**Proteins of the non-vesicular extracellular fraction from human DiFi colorectal cancer cells in a hollow-fiber bioreactor [1-175 of 351]**

DiFi human colorectal cancer cells were grown in a 3D hollow-fiber bioreactor, and their conditioned medium was separated by iodixanol density gradient ultracentrifugation. This sample is the fraction that contains extracellular protein complexes and particles not enclosed in membranes. It was collected from the gradient and pelleted for analysis.

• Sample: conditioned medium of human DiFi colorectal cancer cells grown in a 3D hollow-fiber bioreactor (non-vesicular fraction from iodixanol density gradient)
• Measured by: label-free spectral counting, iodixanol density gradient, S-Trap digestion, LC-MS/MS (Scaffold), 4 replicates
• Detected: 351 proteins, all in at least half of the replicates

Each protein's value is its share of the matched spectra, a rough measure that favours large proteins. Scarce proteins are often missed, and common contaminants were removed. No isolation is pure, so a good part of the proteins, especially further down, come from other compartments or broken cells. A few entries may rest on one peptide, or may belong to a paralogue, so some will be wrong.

1. FTL Ferritin light chain [22%, usual location: cytoplasmic vesicle and autophagosome]
2. FTH1 Ferritin heavy chain [11%, usual location: cytoplasm and lysosome]
3. HSPG2 Basement membrane-specific heparan sulfate proteoglycan core protein [1.7%, usual location: secreted and extracellular space]
4. AGRN Agrin [1.6%, usual location: secreted and extracellular space]
5. TGFBI Transforming growth factor-beta-induced protein ig-h3 [1.6%, usual location: secreted and extracellular space]
6. GPI Glucose-6-phosphate isomerase [1.6%, usual location: cytoplasm and secreted]
7. LGALS3BP Galectin-3-binding protein [1.5%, usual location: secreted and extracellular space]
8. DNPEP Aspartyl aminopeptidase [1.1%, usual location: cytoplasm]
9. RPL6 Large ribosomal subunit protein eL6 [1.1%, usual location: cytoplasm and cytosol]
10. H4C1 Histone H4 [0.96%, usual location: nucleus and chromosome]
11. EGFR Epidermal growth factor receptor [0.85%, usual location: cell membrane and endoplasmic reticulum]
12. RPS2 Small ribosomal subunit protein uS5 [0.85%, usual location: cytoplasm and nucleus]
13. GUSB Beta-glucuronidase [0.83%, usual location: lysosome]
14. LAMC1 Laminin subunit gamma-1 [0.83%, usual location: secreted and extracellular space]
15. ACTN4 Alpha-actinin-4 [0.77%, usual location: nucleus and cytoplasm]
16. AOC1 Diamine oxidase [copper-containing] [0.71%, usual location: secreted and extracellular space]
17. PSMA2 Proteasome subunit alpha type-2 [0.69%, usual location: cytoplasm and nucleus]
18. GGH Gamma-glutamyl hydrolase [0.67%, usual location: secreted and extracellular space]
19. PSMA7 Proteasome subunit alpha type-7 [0.66%, usual location: cytoplasm and nucleus]
20. PSMA6 Proteasome subunit alpha type-6 [0.62%, usual location: cytoplasm and nucleus]
21. TKT Transketolase [0.61%]
22. LAMB1 Laminin subunit beta-1 [0.59%, usual location: secreted and extracellular space]
23. LAMA5 Laminin subunit alpha-5 [0.59%, usual location: secreted and extracellular space]
24. SPTBN1 Spectrin beta chain, non-erythrocytic 1 [0.59%, usual location: cytoplasm and cytoskeleton]
25. RPL7 Large ribosomal subunit protein uL30 [0.57%, usual location: cytoplasm]
26. H2BC4 Histone H2B type 1-C/E/F/G/I [0.57%, usual location: nucleus and chromosome]
27. NME2 Nucleoside diphosphate kinase B [0.56%, usual location: cytoplasm and cell projection]
28. TPI1 Triosephosphate isomerase [0.53%, usual location: cytoplasm]
29. FCGBP IgGFc-binding protein [0.51%, usual location: secreted]
30. PSMA1 Proteasome subunit alpha type-1 [0.51%, usual location: cytoplasm and nucleus]
31. DPEP1 Dipeptidase 1 [0.51%, usual location: apical cell membrane and cell projection]
32. H2BC21 Histone H2B type 2-E [0.51%, usual location: nucleus and chromosome]
33. ACTN1 Alpha-actinin-1 [0.5%, usual location: cytoplasm and cytoskeleton]
34. CSNK2A1 Casein kinase II subunit alpha [0.5%, usual location: nucleus]
35. PSMB1 Proteasome subunit beta type-1 [0.49%, usual location: cytoplasm and nucleus]
36. SPTAN1 Spectrin alpha chain, non-erythrocytic 1 [0.49%, usual location: cytoplasm and cytoskeleton]
37. HSP90AA1 Heat shock protein HSP 90-alpha [0.44%, usual location: nucleus and cytoplasm]
38. PLA2G2A Phospholipase A2, membrane associated [0.42%, usual location: secreted and cell membrane]
39. ANXA2 Annexin A2 [0.41%, usual location: secreted and extracellular space]
40. PSMB4 Proteasome subunit beta type-4 [0.41%, usual location: cytoplasm and nucleus]
41. RPL35A Large ribosomal subunit protein eL33 [0.4%, usual location: cytoplasm]
42. HSP90AB1 Heat shock protein HSP 90-beta [0.39%, usual location: cytoplasm and melanosome]
43. PSMA4 Proteasome subunit alpha type-4 [0.38%, usual location: cytoplasm and nucleus]
44. PSMB5 Proteasome subunit beta type-5 [0.36%, usual location: cytoplasm and nucleus]
45. PSMB3 Proteasome subunit beta type-3 [0.36%, usual location: cytoplasm and nucleus]
46. EEF1G Elongation factor 1-gamma [0.35%]
47. TINAGL1 Tubulointerstitial nephritis antigen-like [0.35%, usual location: secreted]
48. QSOX1 Sulfhydryl oxidase 1 [0.34%, usual location: Golgi and secreted]
49. NPNT Nephronectin [0.34%, usual location: secreted and extracellular space]
50. MYL6 Myosin light polypeptide 6 [0.33%]
51. TOP1 DNA topoisomerase 1 [0.32%, usual location: nucleus and nucleolus]
52. CTSD Cathepsin D [0.31%, usual location: lysosome and melanosome]
53. SUB1 Activated RNA polymerase II transcriptional coactivator p15 [0.3%, usual location: nucleus]
54. PSMA3 Proteasome subunit alpha type-3 [0.3%, usual location: cytoplasm and nucleus]
55. RPL30 Large ribosomal subunit protein eL30 [0.3%, usual location: cytoplasm]
56. GOT2 Aspartate aminotransferase, mitochondrial [0.29%, usual location: mitochondrion and cell membrane]
57. NME1 Nucleoside diphosphate kinase A [0.29%, usual location: cytoplasm and nucleus]
58. LANCL2 LanC-like protein 2 [0.28%, usual location: nucleus and cytoplasm]
59. SNRPD1 Small nuclear ribonucleoprotein Sm D1 [0.27%, usual location: cytoplasm and cytosol]
60. MYL12A Myosin regulatory light chain 12A [0.26%]
61. THBS1 Thrombospondin-1 [0.26%, usual location: secreted and cell surface]
62. HEXB Beta-hexosaminidase subunit beta [0.26%, usual location: lysosome and cytoplasmic vesicle]
63. ENO1 Alpha-enolase [0.26%, usual location: cytoplasm and cell membrane]
64. PRDX4 Peroxiredoxin-4 [0.26%, usual location: cytoplasm and endoplasmic reticulum]
65. LAMA3 Laminin subunit alpha-3 [0.26%, usual location: secreted and extracellular space]
66. RPL5 Large ribosomal subunit protein uL18 [0.26%, usual location: cytoplasm and nucleus]
67. PSMB8 Proteasome subunit beta type-8 [0.25%, usual location: cytoplasm and nucleus]
68. RPL14 Large ribosomal subunit protein eL14 [0.24%, usual location: cytoplasm]
69. UGP2 UTP--glucose-1-phosphate uridylyltransferase [0.24%, usual location: cytoplasm]
70. EIF2S1 Eukaryotic translation initiation factor 2 subunit 1 [0.24%, usual location: cytoplasm and stress granule]
71. RPL3 Large ribosomal subunit protein uL3 [0.24%, usual location: nucleus and nucleolus]
72. PRPF40A Pre-mRNA-processing factor 40 homolog A [0.23%, usual location: nucleus]
73. CTSC Dipeptidyl peptidase 1 [0.22%, usual location: lysosome]
74. RPL18 Large ribosomal subunit protein eL18 [0.22%, usual location: cytoplasm and cytosol]
75. RCC2 Protein RCC2 [0.22%, usual location: nucleus and nucleolus]
76. RPS3A Small ribosomal subunit protein eS1 [0.22%, usual location: cytoplasm and nucleus]
77. CD9 CD9 antigen [0.22%, usual location: cell membrane and membrane]
78. TOP2B DNA topoisomerase 2-beta [0.22%, usual location: nucleus and nucleolus]
79. CEACAM5 Cell adhesion molecule CEACAM5 [0.21%, usual location: cell membrane and apical cell membrane]
80. EEF2 Elongation factor 2 [0.21%, usual location: cytoplasm and nucleus]
81. MVP Major vault protein [0.21%, detected in 3 of 4, usual location: cytoplasm and nucleus]
82. ACTB Actin, cytoplasmic 1 [0.2%, usual location: cytoplasm and cytoskeleton]
83. SRSF1 Serine/arginine-rich splicing factor 1 [0.2%, usual location: cytoplasm and nucleus]
84. LGALS3 Galectin-3 [0.19%, usual location: cytoplasm and nucleus]
85. HNRNPC Heterogeneous nuclear ribonucleoproteins C1/C2 [0.18%, usual location: nucleus]
86. PPIB Peptidyl-prolyl cis-trans isomerase B [0.18%, usual location: virion and endoplasmic reticulum]
87. RPL27 Large ribosomal subunit protein eL27 [0.18%, usual location: cytoplasm and cytosol]
88. APP Amyloid-beta precursor protein [0.18%, usual location: cell membrane and membrane]
89. MDH2 Malate dehydrogenase, mitochondrial [0.18%, usual location: mitochondrion]
90. RPL7A Large ribosomal subunit protein eL8 [0.18%, usual location: cytoplasm]
91. RNASE1 Ribonuclease pancreatic [0.18%, usual location: secreted]
92. MDK Midkine [0.17%, usual location: secreted]
93. DNM2 Dynamin-2 [0.17%, usual location: cytoplasm and cytoskeleton]
94. SUPT16H FACT complex subunit SPT16 [0.17%, usual location: nucleus and chromosome]
95. GSN Gelsolin [0.17%, usual location: cytoplasm and cytoskeleton]
96. RPS13 Small ribosomal subunit protein uS15 [0.16%, usual location: cytoplasm and nucleus]
97. SRSF7 Serine/arginine-rich splicing factor 7 [0.16%, usual location: nucleus and cytoplasm]
98. PSMB6 Proteasome subunit beta type-6 [0.16%, usual location: cytoplasm and nucleus]
99. RPL18A Large ribosomal subunit protein eL20 [0.16%, usual location: cytoplasm]
100. RACK1 Small ribosomal subunit protein RACK1 [0.16%, usual location: cell membrane and cytoplasm]
101. CAPN1 Calpain-1 catalytic subunit [0.15%, usual location: cytoplasm and cell membrane]
102. CAT Catalase [0.15%, usual location: peroxisome]
103. FLNA Filamin-A [0.15%, usual location: cytoplasm and cell cortex]
104. CALR Calreticulin [0.15%, usual location: endoplasmic reticulum and cytoplasm]
105. RO60 RNA-binding protein RO60 [0.14%, usual location: cytoplasm]
106. LAMC2 Laminin subunit gamma-2 [0.14%, usual location: secreted and extracellular space]
107. SNRPE Small nuclear ribonucleoprotein E [0.14%, usual location: cytoplasm and cytosol]
108. RPL26 Large ribosomal subunit protein uL24 [0.14%, usual location: cytoplasm]
109. RPS27A Ubiquitin-ribosomal protein eS31 fusion protein [0.13%, usual location: cytoplasm and nucleus]
110. TXNRD1 Thioredoxin reductase 1, cytoplasmic [0.13%, usual location: cytoplasm and nucleus]
111. RPL13A Large ribosomal subunit protein uL13 [0.13%, usual location: cytoplasm]
112. FABP1 Fatty acid-binding protein, liver [0.13%, usual location: cytoplasm]
113. CLSTN1 Calsyntenin-1 [0.13%, usual location: postsynaptic cell membrane and endoplasmic reticulum]
114. PPIA Peptidyl-prolyl cis-trans isomerase A [0.12%, usual location: cytoplasm and secreted]
115. ANXA4 Annexin A4 [0.12%, usual location: zymogen granule membrane]
116. EPCAM Epithelial cell adhesion molecule [0.12%, usual location: lateral cell membrane and cell junction]
117. NIPSNAP3A Protein NipSnap homolog 3A [0.12%, detected in 3 of 4, usual location: cytoplasm and cytosol]
118. AP2M1 AP-2 complex subunit mu [0.12%, usual location: cell membrane and membrane]
119. RPL10 Large ribosomal subunit protein uL16 [0.12%, usual location: cytoplasm]
120. SRPK1 SRSF protein kinase 1 [0.12%, usual location: cytoplasm and nucleus]
121. TNC Tenascin [0.12%, usual location: secreted and extracellular space]
122. RPS8 Small ribosomal subunit protein eS8 [0.12%, usual location: cytoplasm and membrane]
123. GLG1 Golgi apparatus protein 1 [0.11%, usual location: Golgi and cytoplasm]
124. LAMB3 Laminin subunit beta-3 [0.11%, usual location: secreted and extracellular space]
125. SRP9 Signal recognition particle 9 kDa protein [0.11%, usual location: cytoplasm]
126. HEXA Beta-hexosaminidase subunit alpha [0.11%, usual location: lysosome]
127. PEPD Xaa-Pro dipeptidase [0.11%]
128. PLOD3 Multifunctional procollagen lysine hydroxylase and glycosyltransferase LH3 [0.11%, usual location: rough endoplasmic reticulum and endoplasmic reticulum]
129. SRPK2 SRSF protein kinase 2 [0.11%, usual location: cytoplasm and nucleus]
130. RPS4X Small ribosomal subunit protein eS4, X isoform [0.11%, usual location: cytoplasm and nucleus]
131. RPL24 Large ribosomal subunit protein eL24 [0.11%, usual location: cytoplasm]
132. MUC13 Mucin-13 [0.11%, usual location: cell membrane and apical cell membrane]
133. MME Neprilysin [0.11%, detected in 3 of 4, usual location: cell membrane]
134. PDIA4 Protein disulfide-isomerase A4 [0.11%, usual location: endoplasmic reticulum and melanosome]
135. ATP5F1A ATP synthase F(1) complex subunit alpha, mitochondrial [0.11%, usual location: mitochondrion and cell membrane]
136. H2AC11 Histone H2A type 1 [0.11%, usual location: nucleus and chromosome]
137. SSRP1 FACT complex subunit SSRP1 [0.1%, usual location: nucleus and nucleolus]
138. EIF3B Eukaryotic translation initiation factor 3 subunit B [0.1%, detected in 3 of 4, usual location: cytoplasm and stress granule]
139. S100A11 Protein S100-A11 [0.1%, usual location: cytoplasm and nucleus]
140. PDIA3 Protein disulfide-isomerase A3 [0.1%, usual location: endoplasmic reticulum and melanosome]
141. PRPF8 Pre-mRNA-processing-splicing factor 8 [0.1%, usual location: nucleus]
142. RPL4 Large ribosomal subunit protein uL4 [0.1%, usual location: cytoplasm]
143. PLBD1 Phospholipase B-like 1 [0.1%, usual location: lysosome]
144. COPA Coatomer subunit alpha [0.1%, detected in 3 of 4, usual location: cytoplasm and Golgi]
145. APEH Acylamino-acid-releasing enzyme [0.098%, usual location: cytoplasm]
146. CTSV Cathepsin L2 [0.097%, usual location: lysosome]
147. SERPINB1 Leukocyte elastase inhibitor [0.097%, usual location: secreted and cytoplasm]
148. WDR5 WD repeat-containing protein 5 [0.097%, usual location: nucleus]
149. PARP4 Protein mono-ADP-ribosyltransferase PARP4 [0.096%, detected in 3 of 4, usual location: cytoplasm and nucleus]
150. DKC1 H/ACA ribonucleoprotein complex subunit DKC1 [0.092%, usual location: nucleus and nucleolus]
151. SSBP1 Single-stranded DNA-binding protein, mitochondrial [0.091%, usual location: mitochondrion]
152. CPNE3 Copine-3 [0.091%, usual location: nucleus and cytoplasm]
153. SF3B3 Splicing factor 3B subunit 3 [0.09%, detected in 3 of 4, usual location: nucleus]
154. ALDOA Fructose-bisphosphate aldolase A [0.09%, usual location: cytoplasm and myofibril]
155. LAMP1 Lysosome-associated membrane glycoprotein 1 [0.09%, usual location: lysosome and endosome membrane]
156. RPS9 Small ribosomal subunit protein uS4 [0.089%, usual location: cytoplasm and nucleus]
157. NPEPL1 Probable aminopeptidase NPEPL1 [0.089%]
158. VIL1 Villin-1 [0.085%, usual location: cytoplasm and cytoskeleton]
159. TM9SF3 Transmembrane 9 superfamily member 3 [0.084%, detected in 3 of 4, usual location: membrane]
160. CAD Multifunctional protein CAD [0.084%, usual location: cytoplasm and nucleus]
161. NAGLU Alpha-N-acetylglucosaminidase [0.083%, usual location: lysosome]
162. CKMT1A Creatine kinase U-type, mitochondrial [0.083%, usual location: mitochondrion]
163. ITGA6 Integrin alpha-6 [0.083%, detected in 3 of 4, usual location: cell membrane]
164. S100A4 Protein S100-A4 [0.083%, usual location: secreted and nucleus]
165. ATP5F1B ATP synthase F(1) complex subunit beta, mitochondrial [0.083%, detected in 3 of 4, usual location: mitochondrion]
166. SRSF6 Serine/arginine-rich splicing factor 6 [0.083%, usual location: nucleus]
167. UBE2O (E3-independent) E2 ubiquitin-conjugating enzyme [0.076%, usual location: cytoplasm and nucleus]
168. GRN Progranulin [0.076%, usual location: secreted and lysosome]
169. EML4 Echinoderm microtubule-associated protein-like 4 [0.076%, usual location: cytoplasm and cytoskeleton]
170. RPL27A Large ribosomal subunit protein uL15 [0.076%, usual location: cytoplasm]
171. EIF3D Eukaryotic translation initiation factor 3 subunit D [0.076%, usual location: cytoplasm]
172. SLPI Antileukoproteinase [0.076%, usual location: secreted]
173. ST14 Suppressor of tumorigenicity 14 protein [0.076%, usual location: membrane]
174. SF3B1 Splicing factor 3B subunit 1 [0.076%, detected in 3 of 4, usual location: nucleus]
175. SRSF2 Serine/arginine-rich splicing factor 2 [0.075%, usual location: nucleus and nucleoplasm]

Ferritin light and heavy chains dominate. Proteasome subunits, ribosomal proteins and extracellular matrix components such as perlecan, agrin, laminins and TGFBI follow. Membrane markers are sparse; EPCAM, for example, accounts for only 0.12%.